Title: Pam, Peptidyl-glycine alpha-amidating monooxygenase, Mus musculus [P97467]

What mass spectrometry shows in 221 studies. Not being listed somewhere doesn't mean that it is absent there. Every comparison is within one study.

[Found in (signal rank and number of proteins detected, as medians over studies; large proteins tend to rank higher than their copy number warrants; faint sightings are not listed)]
  left atrium; rank 200 of 5300 (2 studies, 120 to 290)
  pancreatic islets; rank 220 of 5500 (7 studies, 150 to 550)
  cerebrospinal fluid; rank 120 of 1100 (7 studies, 85 to 140)
  pancreatic beta cells; rank 190 of 2700 (2 studies, 130 to 260)
  right atrium; rank 280 of 5500 (2 studies, 200 to 360)
  tear fluid; rank 270 of 1300 (2 studies, 100 to 430)
  saliva; rank 390 of 2700 (1 study)
  ascites; rank 410 of 1500 (2 studies, 270 to 540)
  blood plasma; rank 560 of 2400 (1 study)
  heart left ventricle; rank 840 of 5000 (3 studies, 340 to 2800)
  thalamus; rank 1200 of 8800 (1 study)
  urine; rank 600 of 2000 (1 study)
  hypothalamus; rank 900 of 3900 (9 studies, middle half 760 to 1100)
  thoracic aorta; rank 1300 of 7900 (1 study)
  suprachiasmatic nucleus; rank 600 of 1500 (1 study)
  midbrain; rank 1200 of 5100 (1 study)
  MIN6 cells; rank 1500 of 5600 (2 studies, 1400 to 1500)
  large intestine; rank 1700 of 7300 (1 study)
  cortical neurons; rank 1700 of 6900 (3 studies, 1300 to 3900)
  ventral tegmental area; rank 1200 of 3200 (1 study)
  cultured hippocampal neurons; rank 1500 of 4400 (1 study)
  submandibular gland; rank 1400 of 3900 (1 study)
  cardiomyocytes; rank 1800 of 5800 (2 studies, 1500 to 2100)
  forebrain; rank 2100 of 7600 (1 study)
  sublingual gland; rank 1500 of 3900 (1 study)
  circle of Willis; rank 1600 of 4000 (1 study)
  muscle; rank 1500 of 3500 (1 study)
  heart; rank 1600 of 4100 (23 studies, middle half 1100 to 2200)
  nucleus accumbens; rank 1900 of 5400 (1 study)
  brain; rank 2100 of 6000 (27 studies, middle half 1600 to 2500)
  striatum; rank 2200 of 6100 (6 studies, 1600 to 3900)
  cardiac outflow tract; rank 2300 of 6200 (1 study)
  lung tumor; rank 1900 of 4400 (1 study)
  dentate gyrus granule cell layer; rank 1800 of 3700 (1 study)
  cortex; rank 2100 of 5400 (2 studies, 1700 to 2600)
  colon epithelium (Mus musculus with Citrobacter rodentium); rank 2400 of 6300 (1 study)
  aortic root; rank 1500 of 2400 (1 study)
  spinal cord; rank 2300 of 5400 (2 studies, 1900 to 2700)
  hippocampal neurons; rank 2700 of 7300 (2 studies, 1900 to 3500)
  prefrontal cortex; rank 2400 of 5600 (4 studies, 2000 to 2700)
  cerebral cortex; rank 2600 of 6600 (9 studies, middle half 2300 to 2800)
  colon epithelial cells; rank 2700 of 6800 (3 studies, 2000 to 4300)
  aorta; rank 2300 of 4400 (3 studies, 1700 to 2700)
  neuroblastoma tumor; rank 3200 of 8200 (2 studies, 2800 to 3500)
  hippocampus; rank 2500 of 4800 (27 studies, middle half 1900 to 2800)
  subcutaneous adipose tissue; rank 3300 of 8700 (1 study)
  right ventricle; rank 2500 of 4800 (4 studies, 1100 to 3000)
  primary neurons; rank 3400 of 9200 (1 study)
  NSC-34 cells; rank 2800 of 6300 (1 study)
  pancreas; rank 3300 of 7900 (1 study)
  frontal cortex; rank 2800 of 5400 (2 studies, 2700 to 2900)
  visceral adipose tissue; rank 3600 of 8700 (1 study)
  tenocytes; rank 3000 of 6200 (1 study)
  hippocampal CA pyramidal cell layer; rank 2400 of 3800 (1 study)
  colon; rank 3400 of 7500 (5 studies, 1900 to 3800)
  soleus muscle; rank 2700 of 4800 (1 study)
  left ventricle; rank 2700 of 4800 (5 studies, 1300 to 3100)
  lung; rank 3500 of 7400 (6 studies, 2600 to 4500)
  jejunum; rank 3600 of 7600 (2 studies, 3300 to 3900)
  corpus callosum; rank 2900 of 5100 (2 studies, 2900 to 3000)
  KP-1 cells; rank 2500 of 3600 (1 study)
  cortico-hippocampal neurons; rank 2600 of 3800 (1 study)
  KPK cells; rank 2500 of 3700 (1 study)
  distal colon; rank 3300 of 6000 (1 study)
  GT1-7 cells; rank 2600 of 3700 (1 study)
  forebrain excitatory neurons; rank 3000 of 4700 (1 study)
  spinal cord neural stem cells; rank 3300 of 5400 (1 study)
  adipose tissue; rank 3700 of 6500 (1 study)
  kidney; rank 3700 of 6200 (4 studies, 2700 to 5000)
  intestine; rank 4200 of 7800 (2 studies, 3700 to 4600)
  dorsal root ganglion; rank 4200 of 7900 (3 studies, 3100 to 5300)
  epididymal white adipose tissue; rank 3600 of 5300 (2 studies, 3100 to 4100)
  proximal colon; rank 3800 of 5900 (1 study)
  stomach; rank 4400 of 7700 (3 studies, 2500 to 4500)
  small intestine; rank 3900 of 6000 (2 studies, 3200 to 4700)
  liver; rank 5300 of 11000 (1 study)
  sciatic nerve; rank 4300 of 7000 (3 studies, 3600 to 4500)
  C2C12 cells; rank 4500 of 7200 (1 study)
  spleen; rank 4300 of 6600 (1 study)
  cortical astrocytes; rank 4300 of 6500 (1 study)
  ML-1 cells; rank 4800 of 7000 (1 study)
  fibroblasts; rank 5300 of 7900 (1 study)
  brown adipose tissue; rank 5300 of 7900 (1 study)
  gonadal white adipocytes; rank 5200 of 7600 (1 study)

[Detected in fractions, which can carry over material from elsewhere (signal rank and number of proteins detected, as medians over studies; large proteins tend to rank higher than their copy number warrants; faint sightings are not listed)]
  reprogrammed hepatocytes, culture medium; rank 120 of 1700 (1 study)
  prostate organoids, culture medium; rank 54 of 310 (1 study)
  pancreatic cancer cells, culture medium; rank 170 of 2800 (1 study)
  pancreatic cancer cell lines, culture medium; rank 81 of 650 (1 study)
  heart, membranes; rank 360 of 4900 (1 study)
  MC3T3-E1 osteoblasts, extracellular vesicles; rank 130 of 650 (1 study)
  brain, peptide fraction (molecular weight cut-off filtrate); rank 140 of 630 (1 study)
  MIN6 cells, culture medium; rank 220 of 1100 (1 study)
  brain endothelial cells, culture medium; rank 360 of 2000 (1 study)
  heart, integral membranes; rank 280 of 1100 (1 study)
  heart, mitochondria; rank 400 of 2000 (1 study)
  astrocytes, culture medium; rank 680 of 3400 (1 study)
  brain, extracellular vesicles; rank 740 of 3700 (1 study)
  cerebral cortex, synaptoneurosomes; rank 2200 of 8600 (1 study)

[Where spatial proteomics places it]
  plasma membrane (UniProt gives cytoplasmic vesicle and secretory vesicle membrane); cortical neurons

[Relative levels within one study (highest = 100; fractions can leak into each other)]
  left atrium 100, right atrium 63, left ventricle 1, right ventricle 1
  brain 100, kidney 25, liver 15
  cerebral cortex 100, hippocampus 98, cerebellum 45
  brain 100, kidney 26, liver 22
  brain 100, heart 76, large intestine 73, stomach 44, down to kidney 10
  dorsal spinal cord 100, sciatic nerve 27, dorsal root ganglion 21, paw skin 19
  tectum 100, striatum 76, septum 61, hippocampus 50, down to cerebellum 16
  fractions of 4T1 cells: 2800 g pellet 100, motile vesicles 87, large extracellular vesicles 29, blebbisomes 12, down to small extracellular vesicles 9

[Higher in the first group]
  low-quality vs standard-quality feeder layer, medium at 6 h — conditioned medium of lethally irradiated mouse 3T3-J2 fibroblast feeder cells — 2-fold (n=3)
  low-quality vs standard-quality feeder layer, medium at 16 h — conditioned medium of lethally irradiated mouse 3T3-J2 fibroblast feeder cells — 3.3-fold (n=3)
  obese vs lean mice, ultracentrifugation-isolated AdEVs — adipocyte-derived extracellular vesicles from epididymal white adipose tissue of male C57BL/6J mice, isolated by ultracentrifugation — 6-fold (n=4)
  obese vs lean mice, SEC-isolated AdEVs — adipocyte-derived extracellular vesicles from epididymal white adipose tissue of male C57BL/6J mice, isolated by size-exclusion chromatography — quantified only in obese SEC (n=4)
  high-fat diet vs normal chow diet — aorta arch of adult male Ldlr-/- mice — 1.9-fold (n=5)
  4 weeks vs 1 week of age — brain of C57BL/6J mice — 2.3-fold (n=9)
  insulin (10 nM, 6 h) vs untreated — conditioned serum-free medium of differentiated C2C12 myotubes — 1.8-fold (n=5)
  lysolecithin lesion at 7 dpi vs no injection — corpus callosum of mice — 1.6-fold (n=4)
  LB100 vs control shRNA without drug, both after 3 h telomere uncapping at 37 °C — TRF2ts Trf2-/-;p53-/- mouse embryonic fibroblasts — 1.7-fold (n=3)
  Dmxl1 and Dmxl2 double knockout vs control sgRNA — conditioned Opti-MEM medium (secretome) of doxycycline-induced Cas9 mouse embryonic fibroblasts — 12-fold (n=5)
  heterozygous Chchd10 mutant knock-in vs wild type — heart tissue of mice — 1.3-fold (n=4)
  Rbm20 P635L knock-in vs wild type — NP-40 soluble fraction of left ventricles of 14-17 week old mice — 1.7-fold (n=6)
  Rbm20 R636Q knock-in vs wild type — NP-40 soluble fraction of left ventricles of 14-17 week old mice — 1.9-fold (n=6)
  high-fat diet vs normal chow diet — liver of mice — 2.1-fold (n=8)
  female vs male, in young mice — tear fluid of C57BL/6 mice — 1.9-fold (n=9)
  female vs male, in aged mice — tear fluid of C57BL/6 mice — 3-fold (n=9)

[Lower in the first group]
  Compound 27 Elovl1 inhibitor (7 days) vs vehicle — membrane fraction of bone marrow cells from INR leukemic mice co-cultured with bone marrow endothelial cells — 1.7-fold (n=3)
  18 months vs 3 months of age, A30P transgenic — cerebrospinal fluid of mice — 1.6-fold (n=6)
  DSS colitis day 10 vs healthy — decellularized extracellular matrix of colon from mice — 2.1-fold (n=5)
  DSS colitis day 38 vs healthy — decellularized extracellular matrix of colon from mice — 4-fold (n=5)
  day 3 vs day 0 of reprogramming, CYLD-deficient — mouse embryonic fibroblasts and early iPSC colonies during reprogramming with Yamanaka factors — 4.4-fold (n=3)
  medium from Atg7 knockout adipocytes vs medium from wild type adipocytes, both on high-fat diet — medium conditioned for 24 h by gonadal white adipose tissue adipocytes from high-fat-diet-fed mice — 2.8-fold (n=4)
  Bud23 knockout (Mck-Cre) vs Cre-negative littermate control — hearts of 26-day-old Bud23 fl/fl mice — 2-fold (n=3)
  Ssbp1 knockout vs control — ultrapure mitochondria isolated from hearts of 17-week-old mice — 2.3-fold (n=5)
  Tmed6 knockdown vs control — mouse MIN6 pancreatic beta-cells — 1.6-fold (n=4)
  BB94 vs DMSO — conditioned medium of cultured pancreatic cancer cells derived from KPCP mouse tumors — 1.9-fold (n=3)

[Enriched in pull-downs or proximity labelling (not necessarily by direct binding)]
  LysoTag (L+) lysosome IP vs control (L-) IP — lysosome immunoprecipitates from liver of adult mice — 44-fold (n=3)

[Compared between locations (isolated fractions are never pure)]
  MoVes vs small EVs — extracellular vesicles from mouse 4T1 breast cancer cells — 10-fold higher (n=3)
  MoVes vs large EVs — extracellular vesicles from mouse 4T1 breast cancer cells — 2.6-fold higher (n=3)
  isolated brain endothelial cells vs full brain tissue — Mus musculus — 17-fold lower (n=4)
  cerebellum vs frontal cortex — Mus musculus — 2.7-fold lower (n=8)
  dorsal spinal cord vs dorsal root ganglia — Mus musculus — 4.9-fold higher (n=6)
  kidney vs brain — Mus musculus — 4.1-fold lower (n=2)
  kidney vs brain — Mus musculus — 3.9-fold lower (n=2)
  left atrium vs left ventricle — heart tissue of mice — 74-fold higher (n=3)
  liver vs brain — Mus musculus — 6.6-fold lower (n=2)
  liver vs brain — Mus musculus — 4.6-fold lower (n=2)
  endocrine-progenitor-enriched (Ngn3-Venus positive) vs non-EP cells — FACS-sorted embryonic (E15.5) pancreatic epithelial cells of Ngn3-Venus fusion reporter mice — 14-fold higher (n=4)
  right atrium vs right ventricle — heart tissue of mice — 39-fold higher (n=3)

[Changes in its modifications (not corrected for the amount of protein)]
  S925 phosphorylation (P97467): chronic insulin vs untreated, both insulin-stimulated — mouse 3T3-L1 adipocytes differentiated in culture — 2.3-fold lower (n=4)
  S925 phosphorylation (P97467): dexamethasone vs untreated, both insulin-stimulated — mouse 3T3-L1 adipocytes differentiated in culture — 1.8-fold lower (n=4)
  S925 phosphorylation (P97467): antimycin A vs untreated, both insulin-stimulated — mouse 3T3-L1 adipocytes differentiated in culture — 1.9-fold higher (n=4)
  S925 phosphorylation (P97467): antimycin A vs untreated, both unstimulated — mouse 3T3-L1 adipocytes differentiated in culture — 2.8-fold higher (n=4)